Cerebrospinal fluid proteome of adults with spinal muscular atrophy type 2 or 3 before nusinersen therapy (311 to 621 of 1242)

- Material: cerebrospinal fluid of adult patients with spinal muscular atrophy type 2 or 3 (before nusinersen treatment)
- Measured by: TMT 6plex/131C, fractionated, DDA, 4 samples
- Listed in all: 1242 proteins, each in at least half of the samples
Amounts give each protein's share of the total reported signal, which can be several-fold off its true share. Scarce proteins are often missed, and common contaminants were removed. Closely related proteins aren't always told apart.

rank	symbol	protein	amount (%)
311	AEBP1	Adipocyte enhancer-binding protein 1	0.023
312	SEZ6L2	Seizure 6-like protein 2	0.023
313	BASP1	Brain acid soluble protein 1	0.023
314	CANT1	Soluble calcium-activated nucleotidase 1	0.023
315	ANG	Angiogenin	0.023
316	IGKV1D-39/IGKV1-39	Immunoglobulin kappa variable 1D-39	0.023
317	LDHA	L-lactate dehydrogenase A chain	0.022
318	GALNT7	N-acetylgalactosaminyltransferase 7	0.022
319	SPOCK2	Testican-2	0.022
320	NPTXR	Neuronal pentraxin receptor	0.022
321	IGKV3-11/IGKV3D-11	Immunoglobulin kappa variable 3-11	0.022
322	CCN3	CCN family member 3	0.022
323	IGHV5-51	Immunoglobulin heavy variable 5-51	0.022
324	MST1/MST1L	Hepatocyte growth factor-like protein	0.022
325	QDPR	Dihydropteridine reductase	0.021
326	CBLN1	Cerebellin-1	0.021
327	SAA4	Serum amyloid A-4 protein	0.02
328	IGHV3-49	Immunoglobulin heavy variable 3-49	0.02
329	FBLN5	Fibulin-5	0.02
330	ICAM5	Intercellular adhesion molecule 5	0.02
331	IGHV3-9	Immunoglobulin heavy variable 3-9	0.02
332	DPP6	A-type potassium channel modulatory protein DPP6	0.02
333	LRG1	Leucine-rich alpha-2-glycoprotein	0.02
334	CLSTN2	Calsyntenin-2	0.02
335	SELENOP	Selenoprotein P	0.02
336	THBS4	Thrombospondin-4	0.02
337	GPLD1	Phosphatidylinositol-glycan-specific phospholipase D	0.02
338	AGRN	Agrin	0.02
339	FGFR1	Fibroblast growth factor receptor 1	0.02
340	CNTNAP2	Contactin-associated protein-like 2	0.019
341	CDH6	Cadherin-6	0.019
342	IGLV3-21	Immunoglobulin lambda variable 3-21	0.019
343	CD5L	CD5 antigen-like	0.019
344	PTPRF	Receptor-type tyrosine-protein phosphatase F	0.019
345	DCC	Netrin receptor DCC	0.019
346	FRZB	Secreted frizzled-related protein 3	0.019
347	SELL	L-selectin	0.019
348	CCT2	T-complex protein 1 subunit beta	0.018
349	PROC	Vitamin K-dependent protein C	0.018
350	CFD	Complement factor D	0.018
351	AGA	N(4)-(beta-N-acetylglucosaminyl)-L-asparaginase	0.018
352	F13B	Coagulation factor XIII B chain	0.018
353	ENO2	Gamma-enolase	0.018
354	ITIH3	Inter-alpha-trypsin inhibitor heavy chain H3	0.018
355	IGFBP6	Insulin-like growth factor-binding protein 6	0.018
356	LCP1	Plastin-2	0.018
357	FETUB	Fetuin-B	0.018
358	SORCS1	VPS10 domain-containing receptor SorCS1	0.017
359	VWF	von Willebrand factor	0.017
360	PCSK2	Neuroendocrine convertase 2	0.017
361	SFRP4	Secreted frizzled-related protein 4	0.017
362	C1RL	Complement C1r subcomponent-like protein	0.017
363	MFAP4	Microfibril-associated glycoprotein 4	0.017
364	NPTX2	Neuronal pentraxin-2	0.017
365	CA4	Carbonic anhydrase 4	0.017
366	RBP4	Retinol-binding protein 4	0.017
367	PCDH1	Protocadherin-1	0.017
368	PARK7	Parkinson disease protein 7	0.017
369	IGFALS	Insulin-like growth factor-binding protein complex acid labile subunit	0.017
370	CTSZ	Cathepsin Z	0.017
371	DPP7	Dipeptidyl peptidase 2	0.017
372	CNTFR	Ciliary neurotrophic factor receptor subunit alpha	0.017
373	CD109	CD109 antigen	0.017
374	PRELP	Prolargin	0.016
375	LAMP1	Lysosome-associated membrane glycoprotein 1	0.016
376	ART3	Ecto-ADP-ribosyltransferase 3	0.016
377	CNTN3	Contactin-3	0.016
378	F9	Coagulation factor IX	0.016
379	RTN4R	Reticulon-4 receptor	0.016
380	IGLV3-19	Immunoglobulin lambda variable 3-19	0.016
381	FGL2	Fibroleukin	0.016
382	YWHAZ	14-3-3 protein zeta/delta	0.016
383	LYVE1	Lymphatic vessel endothelial hyaluronic acid receptor 1	0.016
384	THBS2	Thrombospondin-2	0.016
385	LTBP2	Latent-transforming growth factor beta-binding protein 2	0.015
386	PCDH9	Protocadherin-9	0.015
387	MGAT1	Alpha-1,3-mannosyl-glycoprotein 2-beta-N-acetylglucosaminyltransferase	0.015
388	SELENBP1	Methanethiol oxidase	0.015
389	MAN2A1	Alpha-mannosidase 2	0.015
390	FUCA2	Plasma alpha-L-fucosidase	0.015
391	IDS	Iduronate 2-sulfatase	0.015
392	HYOU1	Hypoxia up-regulated protein 1	0.015
393	C1QTNF3	Complement C1q tumor necrosis factor-related protein 3	0.015
394	LTBP1	Latent-transforming growth factor beta-binding protein 1	0.015
395	NRN1	Neuritin	0.015
396	GNPTG	N-acetylglucosamine-1-phosphotransferase subunit gamma	0.015
397	PLD3	5'-3' exonuclease PLD3	0.015
398	DSC2	Desmocollin-2	0.015
399	MINPP1	Multiple inositol polyphosphate phosphatase 1	0.015
400	LCAT	Phosphatidylcholine-sterol acyltransferase	0.015
401	ATP6AP2	Renin receptor	0.014
402	CLEC11A	C-type lectin domain family 11 member A	0.014
403	IGKV2-24/IGKV2D-24	Immunoglobulin kappa variable 2-24	0.014
404	HPR	Haptoglobin-related protein	0.014
405	LAMP2	Lysosome-associated membrane glycoprotein 2	0.014
406	KIT	Mast/stem cell growth factor receptor Kit	0.014
407	CNGB3	Cyclic nucleotide-gated channel beta-3	0.014
408	TMEM132D	Transmembrane protein 132D	0.014
409	LY6H	Lymphocyte antigen 6H	0.014
410	EXTL2	Exostosin-like 2	0.014
411	MASP1	Mannan-binding lectin serine protease 1	0.014
412	OLFM1	Noelin	0.014
413	DLD	Dihydrolipoyl dehydrogenase, mitochondrial	0.014
414	CPN2	Carboxypeptidase N subunit 2	0.014
415	NUCB2	Nucleobindin-2	0.014
416	VASN	Vasorin	0.014
417	LRRC4B	Leucine-rich repeat-containing protein 4B	0.014
418	FSTL5	Follistatin-related protein 5	0.014
419	FGFR2	Fibroblast growth factor receptor 2	0.014
420	SLITRK1	SLIT and NTRK-like protein 1	0.014
421	GGH	Gamma-glutamyl hydrolase	0.013
422	FMOD	Fibromodulin	0.013
423	IGFBP2	Insulin-like growth factor-binding protein 2	0.013
424	TMEM132A	Transmembrane protein 132A	0.013
425	DNAJC3	DnaJ homolog subfamily C member 3	0.013
426	GPC1	Glypican-1	0.013
427	SNED1	Sushi, nidogen and EGF-like domain-containing protein 1	0.013
428	PDIA3	Protein disulfide-isomerase A3	0.013
429	CDH5	Cadherin-5	0.013
430	TXN	Thioredoxin	0.013
431	OAF	Out at first protein homolog	0.013
432	COTL1	Coactosin-like protein	0.013
433	CRP	C-reactive protein	0.013
434	HTRA1	Serine protease HTRA1	0.013
435	SUSD5	Sushi domain-containing protein 5	0.013
436	GLDN	Gliomedin	0.013
437	AXL	Tyrosine-protein kinase receptor UFO	0.013
438	CEMIP	Cell migration-inducing and hyaluronan-binding protein	0.012
439	IGHV4-28	Immunoglobulin heavy variable 4-28	0.012
440	MFGE8	Lactadherin	0.012
441	ASAH1	Acid ceramidase	0.012
442	VIM	Vimentin	0.012
443	APOC3	Apolipoprotein C-III	0.012
444	SPOCK3	Testican-3	0.012
445	PENK	Proenkephalin-A	0.012
446	COL14A1	Collagen alpha-1(XIV) chain	0.012
447	EFEMP2	EGF-containing fibulin-like extracellular matrix protein 2	0.012
448	IGLV2-8	Immunoglobulin lambda variable 2-8	0.012
449	CTSC	Dipeptidyl peptidase 1	0.012
450	CTSS	Cathepsin S	0.012
451	CHRDL1	Chordin-like protein 1	0.012
452	HGFAC	Hepatocyte growth factor activator serine protease	0.012
453	TGFBR3	Transforming growth factor beta receptor type 3	0.012
454	IGKV1-5	Immunoglobulin kappa variable 1-5	0.012
455	PRNP	Major prion protein	0.012
456	GALNT6	Polypeptide N-acetylgalactosaminyltransferase 6	0.012
457	LAMB2	Laminin subunit beta-2	0.012
458	TALDO1	Transaldolase	0.012
459	FLNA	Filamin-A	0.012
460	EPHA5	Ephrin type-A receptor 5	0.012
461	PCDH17	Protocadherin-17	0.012
462	JCHAIN	Immunoglobulin J chain	0.012
463	APCS	Serum amyloid P-component	0.012
464	NECTIN1	Nectin-1	0.011
465	CFL1	Cofilin-1	0.011
466	TNR	Tenascin-R	0.011
467	NTNG1	Netrin-G1	0.011
468	CCDC40	Coiled-coil domain-containing protein 40	0.011
469	HBB	Hemoglobin subunit beta	0.011
470	CBLN3	Cerebellin-3	0.011
471	QPCT	Glutaminyl-peptide cyclotransferase	0.011
472	IGLV3-10	Immunoglobulin lambda variable 3-10	0.011
473	CBLN4	Cerebellin-4	0.011
474	IGLV8-61	Immunoglobulin lambda variable 8-61	0.011
475	IGLV7-46	Immunoglobulin lambda variable 7-46	0.011
476	HS6ST3	Heparan-sulfate 6-O-sulfotransferase 3	0.011
477	CDH11	Cadherin-11	0.011
478	MAN1C1	Mannosyl-oligosaccharide 1,2-alpha-mannosidase IC	0.011
479	LTF	Lactotransferrin	0.011
480	EPHA7	Ephrin type-A receptor 7	0.011
481	IGHD	Immunoglobulin delta heavy chain	0.011
482	GAS6	Growth arrest-specific protein 6	0.011
483	GALNT13	Polypeptide N-acetylgalactosaminyltransferase 13	0.011
484	RNASE6	Ribonuclease K6	0.01
485	FUCA1	Tissue alpha-L-fucosidase	0.01
486	ADGRL1	Adhesion G protein-coupled receptor L1	0.01
487	PPIC	Peptidyl-prolyl cis-trans isomerase C	0.01
488	IGHV1-2	Immunoglobulin heavy variable 1-2	0.01
489	KLK11	Kallikrein-11	0.01
490	COL6A2	Collagen alpha-2(VI) chain	0.01
491	IGKV1-17	Immunoglobulin kappa variable 1-17	0.01
492	MYDGF	Myeloid-derived growth factor	0.01
493	CGREF1	Cell growth regulator with EF hand domain protein 1	0.01
494	JAM2	Junctional adhesion molecule B	0.01
495	SCG5	Neuroendocrine protein 7B2	0.01
496	IGHV3-72	Immunoglobulin heavy variable 3-72	0.01
497	CD9	CD9 antigen	0.01
498	QSOX2	Sulfhydryl oxidase 2	0.01
499	MMRN2	Multimerin-2	0.01
500	CHRD	Chordin	0.01
501	GANAB	Neutral alpha-glucosidase AB	0.01
502	MRC2	C-type mannose receptor 2	0.01
503	MSTN	Growth/differentiation factor 8	0.0099
504	RGMB	Repulsive guidance molecule B	0.0098
505	C16orf89	UPF0764 protein C16orf89	0.0098
506	IGKV2D-29/IGKV2D-26	Immunoglobulin kappa variable 2D-29	0.0097
507	PVR	Poliovirus receptor	0.0096
508	SLC39A10	Zinc transporter ZIP10	0.0096
509	TCN2	Transcobalamin-2	0.0096
510	PCSK1N	ProSAAS	0.0096
511	SORT1	Sortilin	0.0096
512	IGLV1-47	Immunoglobulin lambda variable 1-47	0.0095
513	NRP2	Neuropilin-2	0.0094
514	SEMA3G	Semaphorin-3G	0.0094
515	CTSO	Cathepsin O	0.0094
516	CDH10	Cadherin-10	0.0093
517	SDF4	45 kDa calcium-binding protein	0.0093
518	IGKV1-16	Immunoglobulin kappa variable 1-16	0.0093
519	ADA2	Adenosine deaminase 2	0.0092
520	LMAN1	Protein ERGIC-53	0.0092
521	P4HB	Protein disulfide-isomerase	0.0091
522	IGLV2-11	Immunoglobulin lambda variable 2-11	0.009
523	IGFBP3	Insulin-like growth factor-binding protein 3	0.009
524	GMFB	Glia maturation factor beta	0.0089
525	EPHB6	Ephrin type-B receptor 6	0.0089
526	ENDOD1	Endonuclease domain-containing 1 protein	0.0089
527	HEG1	Protein HEG homolog 1	0.0089
528	GNS	N-acetylglucosamine-6-sulfatase	0.0089
529	CSPG4	Chondroitin sulfate proteoglycan 4	0.0086
530	CHST10	Carbohydrate sulfotransferase 10	0.0086
531	AP2B1	AP-2 complex subunit beta	0.0085
532	PLD4	5'-3' exonuclease PLD4	0.0085
533	GOT2	Aspartate aminotransferase, mitochondrial	0.0085
534	SRPX	Sushi repeat-containing protein SRPX	0.0084
535	VSIG4	V-set and immunoglobulin domain-containing protein 4	0.0084
536	IGHV4-4	Immunoglobulin heavy variable 4-4	0.0084
537	TMEM132C	Transmembrane protein 132C	0.0083
538	HSPA13	Heat shock 70 kDa protein 13	0.0083
539	HSPA8	Heat shock cognate 71 kDa protein	0.0083
540	DSG2	Desmoglein-2	0.0082
541	CACNA2D3	Voltage-dependent calcium channel subunit alpha-2/delta-3	0.0081
542	SLITRK4	SLIT and NTRK-like protein 4	0.0081
543	SLC39A12	Zinc transporter ZIP12	0.0081
544	SIGLEC14/SIGLEC5	Sialic acid-binding Ig-like lectin 14	0.008
545	DDR1	Epithelial discoidin domain-containing receptor 1	0.008
546	ADAM11	Disintegrin and metalloproteinase domain-containing protein 11	0.0079
547	IGF2	Insulin-like growth factor 2	0.0079
548	CLSTN3	Calsyntenin-3	0.0079
549	FOLR2	Folate receptor beta	0.0079
550	CDH8	Cadherin-8	0.0079
551	MEGF9	Multiple epidermal growth factor-like domains protein 9	0.0078
552	PCDH10	Protocadherin-10	0.0077
553	XXYLT1	Xyloside xylosyltransferase 1	0.0077
554	PTPRR	Receptor-type tyrosine-protein phosphatase R	0.0076
555	ISLR	Immunoglobulin superfamily containing leucine-rich repeat protein	0.0076
556	ICOSLG	ICOS ligand	0.0076
557	CHST15	Carbohydrate sulfotransferase 15	0.0075
558	MLEC	Malectin	0.0075
559	SCUBE2	Signal peptide, CUB and EGF-like domain-containing protein 2	0.0074
560	ITGBL1	Integrin beta-like protein 1	0.0074
561	ERAP1	Endoplasmic reticulum aminopeptidase 1	0.0073
562	SOD2	Superoxide dismutase [Mn], mitochondrial	0.0073
563	MGP	Matrix Gla protein	0.0073
564	IDE	Insulin-degrading enzyme	0.0072
565	COLEC12	Collectin-12	0.0072
566	LRP8	Low-density lipoprotein receptor-related protein 8	0.0072
567	DNER	Delta and Notch-like epidermal growth factor-related receptor	0.0072
568	SMOC1	SPARC-related modular calcium-binding protein 1	0.0071
569	IGLC7	Immunoglobulin lambda constant 7	0.0071
570	SERPINE2	Glia-derived nexin	0.0071
571	FGFR3	Fibroblast growth factor receptor 3	0.0071
572	ABI3BP	Target of Nesh-SH3	0.0071
573	IGHV2-5	Immunoglobulin heavy variable 2-5	0.0071
574	PGAM1	Phosphoglycerate mutase 1	0.007
575	IGHV2-26	Immunoglobulin heavy variable 2-26	0.007
576	FSCN1	Fascin	0.0069
577	PCDHGC5	Protocadherin gamma-C5	0.0069
578	CLN5	Bis(monoacylglycero)phosphate synthase CLN5	0.0069
579	IGHV6-1	Immunoglobulin heavy variable 6-1	0.0069
580	SLPI	Antileukoproteinase	0.0069
581	NLGN1	Neuroligin-1	0.0069
582	SSC5D	Soluble scavenger receptor cysteine-rich domain-containing protein SSC5D	0.0069
583	PCDHAC2	Protocadherin alpha-C2	0.0068
584	SEMA6A	Semaphorin-6A	0.0068
585	IGHV2-70D	Immunoglobulin heavy variable 2-70D	0.0068
586	GAP43	Neuromodulin	0.0068
587	NTRK2	BDNF/NT-3 growth factors receptor	0.0067
588	GALNT10	Polypeptide N-acetylgalactosaminyltransferase 10	0.0067
589	LYNX1	Ly-6/neurotoxin-like protein 1	0.0066
590	MYOC	Myocilin	0.0066
591	HBA1	Hemoglobin subunit alpha	0.0066
592	PITHD1	PITH domain-containing protein 1	0.0066
593	CSF1	Macrophage colony-stimulating factor 1	0.0065
594	RTN4RL2	Reticulon-4 receptor-like 2	0.0065
595	KIF20B	Kinesin-like protein KIF20B	0.0064
596	IGLV5-45/IGLV5-39	Immunoglobulin lambda variable 5-45	0.0063
597	STC2	Stanniocalcin-2	0.0063
598	MT3	Metallothionein-3	0.0063
599	IGLV9-49	Immunoglobulin lambda variable 9-49	0.0063
600	SERPINA10	Protein Z-dependent protease inhibitor	0.0063
601	IGHV3-74	Immunoglobulin heavy variable 3-74	0.0063
602	RNF13	E3 ubiquitin-protein ligase RNF13	0.0061
603	BCHE	Cholinesterase	0.0061
604	LBP	Lipopolysaccharide-binding protein	0.006
605	COL12A1	Collagen alpha-1(XII) chain	0.006
606	SMPDL3B	Acid sphingomyelinase-like phosphodiesterase 3b	0.006
607	IFI30	Gamma-interferon-inducible lysosomal thiol reductase	0.006
608	FBLN7	Fibulin-7	0.0059
609	PLXND1	Plexin-D1	0.0059
610	MARCKS	Myristoylated alanine-rich C-kinase substrate	0.0059
611	GOLIM4	Golgi integral membrane protein 4	0.0058
612	DIPK1C	Divergent protein kinase domain 1C	0.0057
613	IGHV3-30-3	Immunoglobulin heavy variable 3-30-3	0.0057
614	SEMA3B	Semaphorin-3B	0.0057
615	SLC3A2	Amino acid transporter heavy chain SLC3A2	0.0057
616	EPHA10	Ephrin type-A receptor 10	0.0057
617	METRNL	Meteorin-like protein	0.0056
618	TAFA5	Chemokine-like protein TAFA-5	0.0055
619	GDI1	Rab GDP dissociation inhibitor alpha	0.0055
620	C1QTNF5	Complement C1q tumor necrosis factor-related protein 5	0.0055
621	MDK	Midkine	0.0055